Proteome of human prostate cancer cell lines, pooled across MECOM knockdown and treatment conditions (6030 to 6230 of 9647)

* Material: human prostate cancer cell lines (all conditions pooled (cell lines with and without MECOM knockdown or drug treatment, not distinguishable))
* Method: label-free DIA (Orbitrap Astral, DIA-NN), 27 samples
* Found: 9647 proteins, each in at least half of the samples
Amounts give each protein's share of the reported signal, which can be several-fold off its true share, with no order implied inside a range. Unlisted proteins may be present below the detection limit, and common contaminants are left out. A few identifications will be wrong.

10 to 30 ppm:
gene_name	protein
CENPK	Centromere protein K
DROSHA	Ribonuclease 3
MICA	MHC class I polypeptide-related sequence A
MYC	Myc proto-oncogene protein
PRDM2	PR domain zinc finger protein 2
TAF4	Transcription initiation factor TFIID subunit 4
TYSND1	Peroxisomal leader peptide-processing protease
ZCCHC10	Zinc finger CCHC domain-containing protein 10

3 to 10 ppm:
symbol	protein
ABCA3	Phospholipid-transporting ATPase ABCA3
ACSM3	Acyl-coenzyme A synthetase ACSM3, mitochondrial
ADGRL2	Adhesion G protein-coupled receptor L2
ADNP2	Activity-dependent neuroprotector homeobox protein 2
AGO1	Protein argonaute-1
AGR3	Anterior gradient protein 3
AHDC1	Transcription factor Gibbin
ALG12	Dol-P-Man:Man(7)GlcNAc(2)-PP-Dol alpha-1,6-mannosyltransferase
AMOT	Angiomotin
AP4B1	AP-4 complex subunit beta-1
AP4M1	AP-4 complex subunit mu-1
APAF1	Apoptotic protease-activating factor 1
ARHGAP21	Rho GTPase-activating protein 21
ARHGEF11	Rho guanine nucleotide exchange factor 11
ARID3A	AT-rich interactive domain-containing protein 3A
ARMC9	LisH domain-containing protein ARMC9
ATF2	Cyclic AMP-dependent transcription factor ATF-2
BAP1	Ubiquitin carboxyl-terminal hydrolase BAP1
BCLAF3	BCLAF1 and THRAP3 family member 3
BRMS1L	Breast cancer metastasis-suppressor 1-like protein
BTD	Biotinidase
C11orf52	Uncharacterized protein C11orf52
C18orf21	UPF0711 protein C18orf21
C19orf47	Uncharacterized protein C19orf47
CBX2	Chromobox protein homolog 2
CCDC174	Coiled-coil domain-containing protein 174
CCNH	Cyclin-H
CCNYL1	Cyclin-Y-like protein 1
CD58	Lymphocyte function-associated antigen 3
CENPA	Histone H3-like centromeric protein A
CHSY1	Chondroitin sulfate synthase 1
CHTF8	Chromosome transmission fidelity protein 8 homolog
CNOT8	CCR4-NOT transcription complex subunit 8
CNTN1	Contactin-1
CPLX1	Complexin-1
CRADD	Death domain-containing protein CRADD
CRY2	Cryptochrome-2
CRYL1	Lambda-crystallin homolog
CTSF	Cathepsin F
CYB561	Transmembrane ascorbate-dependent reductase CYB561
CYB5R2	NADH-cytochrome b5 reductase 2
CYP20A1	Cytochrome P450 20A1
DAPK3	Death-associated protein kinase 3
DCP2	m7GpppN-mRNA hydrolase
DGKA	Diacylglycerol kinase alpha
DNA2	DNA replication ATP-dependent helicase/nuclease DNA2
DOK1	Docking protein 1
DPY19L1	Protein C-mannosyl-transferase DPY19L1
DVL1	Segment polarity protein dishevelled homolog DVL-1
EFNB1	Ephrin-B1
EPB41L4B	Band 4.1-like protein 4B
EPC1	Enhancer of polycomb homolog 1
FAIM	Fas apoptotic inhibitory molecule 1
FAM241A	Uncharacterized protein FAM241A
FASTKD1	FAST kinase domain-containing protein 1, mitochondrial
FBLIM1	Filamin-binding LIM protein 1
FLT3	Receptor-type tyrosine-protein kinase FLT3
FOXJ3	Forkhead box protein J3
FOXP4	Forkhead box protein P4
FRMD8	FERM domain-containing protein 8
GALNT11	Polypeptide N-acetylgalactosaminyltransferase 11
GIT2	ARF GTPase-activating protein GIT2
GNA12	Guanine nucleotide-binding protein subunit alpha-12
GNAZ	Guanine nucleotide-binding protein G(z) subunit alpha
GTF2H1	General transcription factor IIH subunit 1
HDAC8	Histone deacetylase 8
HDDC3	Guanosine-3',5'-bis(diphosphate) 3'-pyrophosphohydrolase MESH1
HEATR6	HEAT repeat-containing protein 6
HIGD1A	HIG1 domain family member 1A, mitochondrial
HJURP	Holliday junction recognition protein
HOXC12	Homeobox protein Hox-C12
HSD3B7	3 beta-hydroxysteroid dehydrogenase type 7
ICE2	Little elongation complex subunit 2
IFT122	Intraflagellar transport protein 122 homolog
IFT52	Intraflagellar transport protein 52 homolog
IFT81	Intraflagellar transport protein 81 homolog
INPP5J	Phosphatidylinositol 4,5-bisphosphate 5-phosphatase A
ITGA3	Integrin alpha-3
KCTD12	BTB/POZ domain-containing protein KCTD12
KCTD15	BTB/POZ domain-containing protein KCTD15
KDM2B	Lysine-specific demethylase 2B
KDM4A	Lysine-specific demethylase 4A
KHDC4	KH homology domain-containing protein 4
KHNYN	Protein KHNYN
KIF7	Kinesin-like protein KIF7
KLF3	Krueppel-like factor 3
KLHL25	Kelch-like protein 25
LAMTOR2	Ragulator complex protein LAMTOR2
LRRC42	Leucine-rich repeat-containing protein 42
MAGED1	Melanoma-associated antigen D1
MAP3K20	Mitogen-activated protein kinase kinase kinase 20
MAP7D3	MAP7 domain-containing protein 3
MBD4	Methyl-CpG-binding domain protein 4
MBIP	MAP3K12-binding inhibitory protein 1
MCRS1	Microspherule protein 1
MCUB	Calcium uniporter regulatory subunit MCUb, mitochondrial
MFSD1	Lysosomal dipeptide transporter MFSD1
MNX1	Motor neuron and pancreas homeobox protein 1
MRNIP	MRN complex-interacting protein
MTERF1	Transcription termination factor 1, mitochondrial
MTNAP1	Mitochondrial nucleoid-associated protein 1
MTRES1	Mitochondrial transcription rescue factor 1
MYOF	Myoferlin
NAV1	Neuron navigator 1
NBR1	Next to BRCA1 gene 1 protein
NDRG4	Protein NDRG4
NDUFAF6	NADH dehydrogenase (ubiquinone) complex I, assembly factor 6
NFAT5	Nuclear factor of activated T-cells 5
NHSL1	NHS-like protein 1
NKAPD1	Uncharacterized protein NKAPD1
NKIRAS1	NF-kappa-B inhibitor-interacting Ras-like protein 1
NOS1AP	Carboxyl-terminal PDZ ligand of neuronal nitric oxide synthase protein
NOTCH1	Neurogenic locus notch homolog protein 1
NPAT	Protein NPAT
NUFIP1	FMR1-interacting protein NUFIP1
OAS3	2'-5'-oligoadenylate synthase 3
OGDHL	2-oxoglutarate dehydrogenase-like, mitochondrial
ORMDL2	ORM1-like protein 2
ORMDL3	ORM1-like protein 3
PACC1	Proton-activated chloride channel
PAN3	PAN2-PAN3 deadenylation complex subunit PAN3
PDLIM2	PDZ and LIM domain protein 2
PECR	Peroxisomal trans-2-enoyl-CoA reductase
PEX10	Peroxisome biogenesis factor 10
PEX6	Peroxisomal ATPase PEX6
PEX7	Peroxisomal targeting signal 2 receptor
PIGG	GPI ethanolamine phosphate transferase 2, catalytic subunit
PIGO	GPI ethanolamine phosphate transferase 3, catalytic subunit
PIMREG	Protein PIMREG
POLG2	DNA polymerase subunit gamma-2
PPCDC	Phosphopantothenoylcysteine decarboxylase
PPFIBP2	Liprin-beta-2
PRAME	Melanoma antigen preferentially expressed in tumors
PSMG4	Proteasome assembly chaperone 4
PSTPIP2	Proline-serine-threonine phosphatase-interacting protein 2
R3HDM1	R3H domain-containing protein 1
R3HDM4	R3H domain-containing protein 4
RAB43	Ras-related protein Rab-43
RAP2C	Ras-related protein Rap-2c
RBCK1	RanBP-type and C3HC4-type zinc finger-containing protein 1
RBPMS	RNA-binding protein with multiple splicing
RHOF	Rho-related GTP-binding protein RhoF
RPS6KA4	Ribosomal protein S6 kinase alpha-4
SASS6	Spindle assembly abnormal protein 6 homolog
SEC14L1	SEC14-like protein 1
SGTB	Small glutamine-rich tetratricopeptide repeat-containing protein beta
SHCBP1	SHC SH2 domain-binding protein 1
SIN3B	Paired amphipathic helix protein Sin3b
SLC30A1	Proton-coupled zinc antiporter SLC30A1
SLC9A6	Sodium/hydrogen exchanger 6
SMC1B	Structural maintenance of chromosomes protein 1B
SNAPC2	snRNA-activating protein complex subunit 2
SNTB1	Beta-1-syntrophin
SNX7	Sorting nexin-7
SORBS2	Sorbin and SH3 domain-containing protein 2
SOX9	Transcription factor SOX-9
SPTB	Spectrin beta chain, erythrocytic
STK11IP	Serine/threonine-protein kinase 11-interacting protein
STK39	STE20/SPS1-related proline-alanine-rich protein kinase
STX10	Syntaxin-10
SUMF1	Formylglycine-generating enzyme
SYNGR3	Synaptogyrin-3
SYNJ1	Synaptojanin-1
TAB2	TGF-beta-activated kinase 1 and MAP3K7-binding protein 2
TBC1D2B	TBC1 domain family member 2B
TCF12	Transcription factor 12
THAP12	52 kDa repressor of the inhibitor of the protein kinase
TIMM9	Mitochondrial import inner membrane translocase subunit Tim9
TIPIN	TIMELESS-interacting protein
TK2	Thymidine kinase 2, mitochondrial
TMEM181	Transmembrane protein 181
TMEM186	Transmembrane protein 186
TNIP1	TNFAIP3-interacting protein 1
TRPS1	Zinc finger transcription factor Trps1
TSC22D2	TSC22 domain family protein 2
TSEN2	tRNA-splicing endonuclease subunit Sen2
TUBB4A	Tubulin beta-4A chain
TXNL4B	Thioredoxin-like protein 4B
UBR3	E3 ubiquitin-protein ligase UBR3
UIMC1	BRCA1-A complex subunit RAP80
VAMP4	Vesicle-associated membrane protein 4
VEZT	Vezatin
VPS26C	Vacuolar protein sorting-associated protein 26C
WDR47	WD repeat-containing protein 47
WDR7	WD repeat-containing protein 7
WNK2	Serine/threonine-protein kinase WNK2
YPEL5	Protein yippee-like 5
ZBTB11	Zinc finger and BTB domain-containing protein 11
ZFP62	Zinc finger protein 62 homolog
ZMIZ1	Zinc finger MIZ domain-containing protein 1
ZNF385A	Zinc finger protein 385A
ZNF511	Zinc finger protein 511
ZNF777	Zinc finger protein 777